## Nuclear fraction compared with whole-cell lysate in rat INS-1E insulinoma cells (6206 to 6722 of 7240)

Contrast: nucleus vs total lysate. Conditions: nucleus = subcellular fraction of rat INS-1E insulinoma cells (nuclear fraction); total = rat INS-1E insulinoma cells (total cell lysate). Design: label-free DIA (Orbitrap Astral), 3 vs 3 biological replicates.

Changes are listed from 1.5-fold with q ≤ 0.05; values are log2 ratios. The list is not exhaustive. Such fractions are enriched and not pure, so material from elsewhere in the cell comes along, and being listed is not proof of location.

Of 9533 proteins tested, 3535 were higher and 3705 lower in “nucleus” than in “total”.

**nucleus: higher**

| Gene | Log2 fold change | Consistent replicates |
| --- | --- | --- |
| Adcy6 | +1.0 | 3/3 |
| Twnk | +1.0 | 3/3 |
| Rpl29 | +1.0 | 3/3 |
| Simc1 | +1.0 | 3/3 |
| Gabbr2 | +1.0 | 3/3 |
| Med17 | +1.0 | 3/3 |
| Skic8 | +1.0 | 3/3 |
| Kctd1 | +1.0 | 3/3 |
| Dmac1 | +1.0 | 3/3 |
| Lad1 | +1.0 | 3/3 |
| Ppl | +1.0 | 3/3 |
| Ephb2 | +1.0 | 3/3 |
| St14 | +1.0 | 3/3 |
| Pml | +1.0 | 3/3 |
| Btbd1 | +1.0 | 3/3 |
| Lrfn1 | +1.0 | 3/3 |
| Rbm27 | +1.0 | 3/3 |
| Xpo1 | +1.0 | 3/3 |
| Nufip1 | +1.0 | 3/3 |
| Snapc3 | +1.0 | 3/3 |
| Hmgxb4 | +0.9 | 3/3 |
| Rps18 | +0.9 | 3/3 |
| Gemin8 | +0.9 | 3/3 |
| Celf1 | +0.9 | 3/3 |
| Rusc1 | +0.9 | 3/3 |
| Nxpe3 | +0.9 | 3/3 |
| Pnpla7 | +0.9 | 3/3 |
| Plekhm3 | +0.9 | 3/3 |
| Uxs1 | +0.9 | 3/3 |
| Tmco6 | +0.9 | 3/3 |
| Prc1 | +0.9 | 3/3 |
| Rplp0 | +0.9 | 3/3 |
| Recql5 | +0.9 | 3/3 |
| Adgrl2 | +0.9 | 3/3 |
| Jakmip3 | +0.9 | 3/3 |
| Aff2 | +0.9 | 2/2 |
| Igf1r | +0.9 | 3/3 |
| Fam76b | +0.9 | 3/3 |
| Srebf1 | +0.9 | 3/3 |
| Evpl | +0.9 | 3/3 |
| P2rx4 | +0.9 | 3/3 |
| Stau1 | +0.9 | 3/3 |
| Abcb6 | +0.9 | 3/3 |
| H3f3a-ps3 | +0.9 | 3/3 |
| Nrxn2 | +0.9 | 3/3 |
| Dram2 | +0.9 | 3/3 |
| Esrrg | +0.9 | 3/3 |
| Frmd5 | +0.9 | 3/3 |
| Traip | +0.9 | 3/3 |
| Rpl32l1 | +0.9 | 3/3 |
| Nherf2 | +0.9 | 3/3 |
| Rps16 | +0.9 | 3/3 |
| Timm50 | +0.9 | 3/3 |
| Lrp1 | +0.9 | 3/3 |
| Xylt1 | +0.9 | 3/3 |
| Slc2a5 | +0.9 | 3/3 |
| Pcdha6 | +0.9 | 3/3 |
| Sec13 | +0.9 | 3/3 |
| Gnb1 | +0.9 | 3/3 |
| Cadm3 | +0.9 | 3/3 |
| Kcnj11 | +0.9 | 3/3 |
| Ldlr | +0.9 | 3/3 |
| Ccdc88c | +0.9 | 3/3 |
| Xkr7 | +0.9 | 3/3 |
| Mex3a | +0.9 | 3/3 |
| Rpl22 | +0.9 | 3/3 |
| Mtfr1l | +0.9 | 3/3 |
| Bcl11a | +0.9 | 3/3 |
| Sco2 | +0.9 | 3/3 |
| Mtfr1 | +0.9 | 3/3 |
| Smg6 | +0.9 | 3/3 |
| Slc2a2 | +0.9 | 3/3 |
| Bcam | +0.9 | 3/3 |
| Lrrc4b | +0.9 | 3/3 |
| Nf1 | +0.9 | 3/3 |
| Stxbp3 | +0.9 | 3/3 |
| Lsm7 | +0.9 | 3/3 |
| Gemin4 | +0.9 | 3/3 |
| Polr2a | +0.9 | 3/3 |
| Nucb1 | +0.9 | 3/3 |
| Srpk2 | +0.9 | 3/3 |
| Yju2 | +0.9 | 3/3 |
| Zkscan3 | +0.9 | 3/3 |
| Rps20l3 | +0.9 | 3/3 |
| Ptprz1 | +0.9 | 3/3 |
| Rps27l3 | +0.9 | 3/3 |
| Aff3 | +0.9 | 3/3 |
| Oma1 | +0.9 | 3/3 |
| Sdf2l1 | +0.9 | 3/3 |
| Lrrc75a | +0.9 | 3/3 |
| Mov10 | +0.9 | 3/3 |
| Unc80 | +0.9 | 3/3 |
| Adgrb2 | +0.9 | 3/3 |
| C5h1orf159 | +0.9 | 3/3 |
| Timm21 | +0.9 | 3/3 |
| Lrrc8a | +0.9 | 3/3 |
| Unc5a | +0.9 | 3/3 |
| Elfn2 | +0.9 | 3/3 |
| Klhl24 | +0.9 | 3/3 |
| H2ax | +0.9 | 3/3 |
| Celf4 | +0.9 | 3/3 |
| Msi2 | +0.9 | 3/3 |
| Ggnbp2 | +0.9 | 3/3 |
| Rpl7a | +0.9 | 3/3 |
| Gusb | +0.9 | 3/3 |
| Jmjd1c | +0.9 | 3/3 |
| Atp6v1f | +0.9 | 3/3 |
| Dcaf12l2 | +0.9 | 3/3 |
| Adcy1 | +0.9 | 3/3 |
| Rps7 | +0.9 | 3/3 |
| Tnrc6c | +0.9 | 3/3 |
| Wdr5 | +0.9 | 3/3 |
| Gxylt2 | +0.9 | 3/3 |
| St8sia2 | +0.9 | 3/3 |
| Rpl26 | +0.9 | 3/3 |
| Mis18a | +0.9 | 3/3 |
| Sh3bgrl2 | +0.9 | 3/3 |
| Rpl23 | +0.9 | 3/3 |
| Ubtd2 | +0.9 | 3/3 |
| Slc39a7 | +0.9 | 3/3 |
| Plk4 | +0.9 | 3/3 |
| Fam20b | +0.9 | 3/3 |
| Slc4a4 | +0.9 | 3/3 |
| Gnas | +0.9 | 3/3 |
| Myl9 | +0.9 | 3/3 |
| Fbxw11 | +0.9 | 3/3 |
| Pacsin3 | +0.9 | 3/3 |
| Mfsd1 | +0.9 | 3/3 |
| Ybx1 | +0.9 | 3/3 |
| Edil3 | +0.9 | 3/3 |
| Actr3 | +0.9 | 3/3 |
| Tmem14c | +0.9 | 3/3 |
| Fam83d | +0.9 | 3/3 |
| Lrrn2 | +0.9 | 3/3 |
| Unc79 | +0.9 | 3/3 |
| Sanbr | +0.9 | 3/3 |
| Zxdc | +0.9 | 3/3 |
| Chsy1 | +0.9 | 3/3 |
| Luzp1 | +0.9 | 3/3 |
| Med26 | +0.9 | 3/3 |
| Podxl | +0.9 | 3/3 |
| Bptf | +0.9 | 3/3 |
| B4galnt3 | +0.9 | 3/3 |
| Zfp511 | +0.9 | 3/3 |
| Arhgap22 | +0.9 | 3/3 |
| Cebpb | +0.9 | 3/3 |
| Rps2 | +0.9 | 3/3 |
| Rps10 | +0.9 | 3/3 |
| Plxnb1 | +0.9 | 3/3 |
| Epha1 | +0.9 | 3/3 |
| Pabpc4 | +0.9 | 3/3 |
| Bdp1 | +0.9 | 3/3 |
| Romo1 | +0.9 | 3/3 |
| Nlk | +0.9 | 3/3 |
| Nhsl2 | +0.9 | 3/3 |
| Rundc3b | +0.9 | 3/3 |
| Lsm4 | +0.9 | 3/3 |
| Dnajb11 | +0.9 | 3/3 |
| Galnt9 | +0.9 | 3/3 |
| Prpf40b | +0.9 | 3/3 |
| Slc45a4 | +0.9 | 3/3 |
| Kcnj2 | +0.8 | 3/3 |
| Large1 | +0.8 | 3/3 |
| Notch2 | +0.8 | 3/3 |
| Rab3a | +0.8 | 3/3 |
| Lrrc8d | +0.8 | 3/3 |
| Npm1 | +0.8 | 3/3 |
| Rnmt | +0.8 | 3/3 |
| Arb2a | +0.8 | 3/3 |
| Dlx6 | +0.8 | 3/3 |
| Klhl12 | +0.8 | 3/3 |
| Arrdc4 | +0.8 | 3/3 |
| AABR07046707.1 | +0.8 | 3/3 |
| Rab35 | +0.8 | 3/3 |
| Tfpt | +0.8 | 3/3 |
| Wdr48 | +0.8 | 3/3 |
| Dsc2 | +0.8 | 3/3 |
| Brd10 | +0.8 | 3/3 |
| Ypel2 | +0.8 | 3/3 |
| Leprot | +0.8 | 3/3 |
| Adamts10 | +0.8 | 3/3 |
| Tpm3 | +0.8 | 3/3 |
| Tmem63a | +0.8 | 3/3 |
| Zfp512b | +0.8 | 3/3 |
| St8sia3 | +0.8 | 3/3 |
| Slc25a33 | +0.8 | 3/3 |
| Lin7c | +0.8 | 3/3 |
| Ntrk3 | +0.8 | 3/3 |
| Slc38a3 | +0.8 | 3/3 |
| Slc8a3 | +0.8 | 3/3 |
| Miga2 | +0.8 | 3/3 |
| Usp7 | +0.8 | 3/3 |
| Alcam | +0.8 | 3/3 |
| Hoxc10 | +0.8 | 3/3 |
| Plppr1 | +0.8 | 3/3 |
| Pusl1 | +0.8 | 3/3 |
| Rab27b | +0.8 | 3/3 |
| Ercc6 | +0.8 | 3/3 |
| Os9 | +0.8 | 3/3 |
| Zdhhc8 | +0.8 | 3/3 |
| Pabpc1l2b | +0.8 | 3/3 |
| Rab15 | +0.8 | 3/3 |
| Rbfa | +0.8 | 3/3 |
| Slc20a2 | +0.8 | 3/3 |
| Tnrc6b | +0.8 | 3/3 |
| Scg2 | +0.8 | 3/3 |
| Eepd1 | +0.8 | 3/3 |
| Mier3 | +0.8 | 3/3 |
| Med14 | +0.8 | 3/3 |
| Arpc4 | +0.8 | 3/3 |
| Dyrk1a | +0.8 | 3/3 |
| Klhl20 | +0.8 | 3/3 |
| Spata13 | +0.8 | 3/3 |
| Lsm10 | +0.8 | 3/3 |
| Kcnq1 | +0.8 | 3/3 |
| Mybl2 | +0.8 | 3/3 |
| Kalrn | +0.8 | 3/3 |
| Gse1 | +0.8 | 3/3 |
| Tubg1 | +0.8 | 3/3 |
| Slitrk6 | +0.8 | 3/3 |
| Prr12 | +0.8 | 3/3 |
| Pcsk1n | +0.8 | 3/3 |
| Ybx2 | +0.8 | 3/3 |
| Cnot8 | +0.8 | 3/3 |
| P4ha2 | +0.8 | 3/3 |
| Ago3 | +0.8 | 3/3 |
| Slc6a6 | +0.8 | 3/3 |
| Bysl | +0.8 | 3/3 |
| Ell | +0.8 | 3/3 |
| Ago1 | +0.8 | 3/3 |
| Vwce | +0.8 | 2/2 |
| Tenm2 | +0.8 | 3/3 |
| Top3b | +0.8 | 3/3 |
| Rps27a | +0.8 | 3/3 |
| Ankh | +0.8 | 3/3 |
| Tm2d2 | +0.8 | 3/3 |
| Dzank1 | +0.8 | 3/3 |
| Mycbp2 | +0.8 | 3/3 |
| Slc5a6 | +0.8 | 3/3 |
| Slc1a2 | +0.8 | 3/3 |
| Six3 | +0.8 | 3/3 |
| Plxnc1 | +0.8 | 3/3 |
| Emb | +0.8 | 3/3 |
| Polr2f | +0.8 | 3/3 |
| Pcmtd2 | +0.8 | 3/3 |
| Ep400 | +0.8 | 3/3 |
| Ift81 | +0.8 | 3/3 |
| Srebf2 | +0.8 | 3/3 |
| Smurf2 | +0.8 | 3/3 |
| Slc12a5 | +0.8 | 3/3 |
| Shcbp1 | +0.8 | 3/3 |
| Zfat | +0.8 | 3/3 |
| Abcc8 | +0.8 | 3/3 |
| Nufip2 | +0.8 | 3/3 |
| Inpp5a | +0.8 | 3/3 |
| Rps13 | +0.8 | 3/3 |
| Gabra2 | +0.8 | 3/3 |
| Phf5a | +0.8 | 3/3 |

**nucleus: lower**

| Gene | Log2 fold change | Consistent replicates |
| --- | --- | --- |
| Sec22b | -0.9 | 3/3 |
| Gnptab | -0.9 | 3/3 |
| Cnot4 | -0.9 | 3/3 |
| Sptlc1 | -0.9 | 3/3 |
| Tnk1 | -0.9 | 3/3 |
| Tmem43 | -0.9 | 3/3 |
| Dclk1 | -0.9 | 3/3 |
| Fbh1 | -0.9 | 3/3 |
| Pak4 | -0.9 | 3/3 |
| Atpaf2 | -0.9 | 3/3 |
| P4hb | -0.9 | 3/3 |
| Rorc | -0.9 | 3/3 |
| Sec11c | -0.9 | 3/3 |
| Faah | -0.9 | 3/3 |
| Tango6 | -0.9 | 2/2 |
| Med13l | -0.9 | 3/3 |
| Trub1 | -0.9 | 3/3 |
| Stat5b | -0.9 | 3/3 |
| Kif5b | -0.9 | 3/3 |
| Elob | -0.9 | 3/3 |
| Stxbp5 | -0.9 | 3/3 |
| Gosr1 | -0.9 | 3/3 |
| Gdap2 | -0.9 | 3/3 |
| Alg9 | -0.9 | 3/3 |
| Dnal4 | -0.9 | 3/3 |
| Hsd17b8 | -0.9 | 3/3 |
| Supt3h | -0.9 | 3/3 |
| Pars2 | -0.9 | 3/3 |
| Prorp | -0.9 | 3/3 |
| Rpap3 | -0.9 | 3/3 |
| Erf | -0.9 | 3/3 |
| Morc2 | -0.9 | 3/3 |
| Pcyox1 | -0.9 | 3/3 |
| Cyp2s1 | -0.9 | 3/3 |
| Trim9 | -0.9 | 3/3 |
| Ralgps1 | -0.9 | 2/2 |
| Gtf2f2 | -0.9 | 3/3 |
| Dop1a | -0.9 | 3/3 |
| Anapc10 | -0.9 | 3/3 |
| Kmt2d | -0.9 | 3/3 |
| Dnajc21 | -0.9 | 3/3 |
| Mlx | -0.8 | 3/3 |
| Coch | -0.8 | 3/3 |
| Tdp1 | -0.8 | 3/3 |
| Syt1 | -0.8 | 3/3 |
| Gadd45gip1 | -0.8 | 3/3 |
| Trim67 | -0.8 | 2/2 |
| Smg8 | -0.8 | 3/3 |
| Vps11 | -0.8 | 3/3 |
| Mlf2 | -0.8 | 3/3 |
| Slc44a2 | -0.8 | 3/3 |
| Nipa1 | -0.8 | 3/3 |
| Tmem135 | -0.8 | 3/3 |
| Tln2 | -0.8 | 3/3 |
| Vdr | -0.8 | 3/3 |
| Tmem223 | -0.8 | 3/3 |
| Capn15 | -0.8 | 3/3 |
| Ranbp10 | -0.8 | 3/3 |
| Cln6 | -0.8 | 3/3 |
| Tmem230 | -0.8 | 3/3 |
| Scarb1 | -0.8 | 3/3 |
| Tbc1d12 | -0.8 | 3/3 |
| Atxn2 | -0.8 | 3/3 |
| Alg8 | -0.8 | 3/3 |
| Bcl2l14 | -0.8 | 3/3 |
| Mrpl17 | -0.8 | 3/3 |
| Slbp | -0.8 | 3/3 |
| Tle5 | -0.8 | 3/3 |
| Ccdc134 | -0.8 | 3/3 |
| Tmed3 | -0.8 | 3/3 |
| Agpat3 | -0.8 | 3/3 |
| Rassf3 | -0.8 | 3/3 |
| Triqk | -0.8 | 3/3 |
| Cpt1a | -0.8 | 3/3 |
| Nfs1 | -0.8 | 3/3 |
| Gorasp2 | -0.8 | 3/3 |
| Mrpl34 | -0.8 | 3/3 |
| Npdc1 | -0.8 | 3/3 |
| Bex2 | -0.8 | 3/3 |
| Tha1 | -0.8 | 3/3 |
| Hmgcr | -0.8 | 3/3 |
| Stard7 | -0.8 | 3/3 |
| Srgap3 | -0.8 | 2/2 |
| Lmbr1 | -0.8 | 3/3 |
| Fpgs | -0.8 | 3/3 |
| Shoc2 | -0.8 | 3/3 |
| Chtf8 | -0.8 | 3/3 |
| Bfar | -0.8 | 3/3 |
| Bub3 | -0.8 | 3/3 |
| Atp2a2 | -0.8 | 3/3 |
| Zdhhc12 | -0.8 | 3/3 |
| Alg3 | -0.8 | 3/3 |
| Tmx4 | -0.8 | 3/3 |
| Acsf3 | -0.8 | 3/3 |
| Focad | -0.8 | 3/3 |
| Rmnd5a | -0.8 | 3/3 |
| Edem2 | -0.8 | 3/3 |
| Paqr3 | -0.8 | 3/3 |
| Rpa1 | -0.8 | 3/3 |
| Ncoa3 | -0.8 | 3/3 |
| Babam1 | -0.8 | 3/3 |
| Pla2g7 | -0.8 | 2/2 |
| Prcc | -0.8 | 3/3 |
| Zfyve9 | -0.8 | 3/3 |
| Icmt | -0.8 | 3/3 |
| Gpd2 | -0.8 | 3/3 |
| Emc8 | -0.8 | 3/3 |
| Ocrl | -0.8 | 3/3 |
| Iqcb1 | -0.8 | 3/3 |
| Slc36a1 | -0.8 | 3/3 |
| Dusp12 | -0.8 | 3/3 |
| Lias | -0.8 | 3/3 |
| Babam2 | -0.8 | 3/3 |
| Lman2l | -0.8 | 3/3 |
| Lonp1 | -0.8 | 3/3 |
| Vamp2 | -0.8 | 3/3 |
| Mcl1 | -0.8 | 3/3 |
| Mterf4 | -0.8 | 3/3 |
| Glrx5 | -0.8 | 3/3 |
| Gnpat | -0.8 | 3/3 |
| Slc7a6os | -0.8 | 3/3 |
| Wbp4 | -0.8 | 3/3 |
| Slc38a7 | -0.8 | 3/3 |
| Ric1 | -0.8 | 3/3 |
| Marcksl1 | -0.8 | 3/3 |
| Rpa3l1 | -0.8 | 3/3 |
| Ung | -0.8 | 3/3 |
| Rad54l2 | -0.8 | 3/3 |
| Vps45 | -0.8 | 3/3 |
| Mtg2 | -0.8 | 3/3 |
| Prr14l | -0.8 | 3/3 |
| Spock1 | -0.8 | 3/3 |
| Bscl2 | -0.8 | 3/3 |
| Mfn1 | -0.8 | 3/3 |
| Ptdss2 | -0.8 | 3/3 |
| Vps54 | -0.8 | 3/3 |
| Phax | -0.8 | 3/3 |
| Tmem41a | -0.8 | 3/3 |
| Rnf214 | -0.8 | 3/3 |
| Upf3b | -0.8 | 3/3 |
| Zcchc3 | -0.8 | 2/2 |
| Irf2bp2 | -0.8 | 3/3 |
| Foxred2 | -0.8 | 3/3 |
| Fbxl19 | -0.8 | 3/3 |
| Abhd10 | -0.8 | 3/3 |
| Fam43a | -0.8 | 2/2 |
| Ptrh2 | -0.8 | 3/3 |
| Sec63 | -0.8 | 3/3 |
| Ift122 | -0.8 | 3/3 |
| Hcn1 | -0.8 | 2/2 |
| Ergic3 | -0.8 | 3/3 |
| Wfs1 | -0.8 | 3/3 |
| Gnat3 | -0.8 | 3/3 |
| Tmem9b | -0.8 | 3/3 |
| Mtres1 | -0.8 | 3/3 |
| Kctd15 | -0.8 | 3/3 |
| Ccdc90b | -0.8 | 3/3 |
| Med13 | -0.8 | 3/3 |
| Gpr107 | -0.8 | 3/3 |
| Ten1 | -0.8 | 3/3 |
| Zmynd19 | -0.8 | 3/3 |
| Unc119 | -0.8 | 3/3 |
| Pex14 | -0.8 | 3/3 |
| Pcif1 | -0.8 | 3/3 |
| Rce1 | -0.8 | 3/3 |
| Cracdl | -0.8 | 3/3 |
| Ppp2r5d | -0.8 | 3/3 |
| Rnf139 | -0.8 | 3/3 |
| Zfyve1 | -0.8 | 3/3 |
| Acadl | -0.8 | 3/3 |
| Naa38 | -0.8 | 3/3 |
| Rhof | -0.8 | 3/3 |
| Xrcc1 | -0.8 | 3/3 |
| Pdha1 | -0.8 | 3/3 |
| Smg5 | -0.8 | 3/3 |
| Dnajc27 | -0.8 | 3/3 |
| Ercc8 | -0.8 | 3/3 |
| Diaph3 | -0.8 | 3/3 |
| Ugcg | -0.8 | 3/3 |
| Slc35a3 | -0.8 | 3/3 |
| Sec14l1 | -0.8 | 3/3 |
| Stat5a | -0.8 | 3/3 |
| Cpd | -0.8 | 3/3 |
| Tmem44 | -0.8 | 3/3 |
| Taf3 | -0.8 | 3/3 |
| Ipo5 | -0.8 | 3/3 |
| Slc35e1 | -0.8 | 3/3 |
| Tmc4 | -0.8 | 3/3 |
| Alg10b | -0.8 | 3/3 |
| Wdr1 | -0.8 | 3/3 |
| Taok2 | -0.8 | 3/3 |
| Brcc3 | -0.8 | 3/3 |
| Enc1 | -0.8 | 3/3 |
| Sgms1 | -0.8 | 3/3 |
| Far1 | -0.8 | 3/3 |
| Rad9a | -0.8 | 3/3 |
| Rgp1 | -0.8 | 3/3 |
| Magi3 | -0.8 | 3/3 |
| E2f4 | -0.8 | 3/3 |
| Abhd17c | -0.8 | 3/3 |
| Mtpap | -0.8 | 3/3 |
| Tmem259 | -0.8 | 3/3 |
| Slc24a2 | -0.8 | 3/3 |
| Tusc3 | -0.8 | 3/3 |
| Rnf121 | -0.8 | 3/3 |
| Ormdl3 | -0.8 | 3/3 |
| Wdr91 | -0.8 | 3/3 |
| Tbc1d20 | -0.8 | 3/3 |
| Rab23 | -0.8 | 3/3 |
| Entpd5 | -0.8 | 3/3 |
| Srf | -0.8 | 2/2 |
| Spcs3 | -0.8 | 3/3 |
| Slc35c2 | -0.8 | 3/3 |
| Zer1 | -0.8 | 3/3 |
| Isoc2a | -0.8 | 3/3 |
| Rhod | -0.8 | 3/3 |
| Fnbp1l | -0.8 | 3/3 |
| Uggt1 | -0.8 | 3/3 |
| Glyctk | -0.8 | 2/2 |
| Mrps15 | -0.8 | 3/3 |
| Abhd17b | -0.7 | 3/3 |
| Plek2 | -0.7 | 3/3 |
| E2f3 | -0.7 | 3/3 |
| Dcx | -0.7 | 3/3 |
| Cyb5a | -0.7 | 3/3 |
| Mfn2 | -0.7 | 3/3 |
| Smg1 | -0.7 | 3/3 |
| Mrpl58 | -0.7 | 3/3 |
| Grk5 | -0.7 | 3/3 |
| Csrp2 | -0.7 | 3/3 |
| Dpm1 | -0.7 | 3/3 |
| Ralgdsl2 | -0.7 | 2/2 |
| Rimoc1 | -0.7 | 3/3 |
| Nptx1 | -0.7 | 3/3 |
| Megf9 | -0.7 | 3/3 |
| Eif2ak3 | -0.7 | 3/3 |
| Slc10a7 | -0.7 | 3/3 |
| Fitm2 | -0.7 | 3/3 |
| Golm2 | -0.7 | 3/3 |
| Ap4m1 | -0.7 | 3/3 |
| Osgepl1 | -0.7 | 3/3 |
| Atrn | -0.7 | 3/3 |
| Ppp4c | -0.7 | 3/3 |
| Tprg1l | -0.7 | 3/3 |
| Cul5 | -0.7 | 3/3 |
| Ldaf1 | -0.7 | 3/3 |
| Cfap410 | -0.7 | 3/3 |
| Pde6d | -0.7 | 3/3 |
| Arnt2 | -0.7 | 2/2 |
| Man1a1 | -0.7 | 3/3 |
| A1m | -0.7 | 3/3 |
| Xpo4 | -0.7 | 3/3 |
| Tut7 | -0.7 | 3/3 |
| Tecpr2 | -0.7 | 3/3 |
| Pign | -0.7 | 3/3 |
| Txndc16 | -0.7 | 3/3 |
| Optn | -0.7 | 2/2 |
| Dock10 | -0.7 | 3/3 |
| Pgs1 | -0.7 | 3/3 |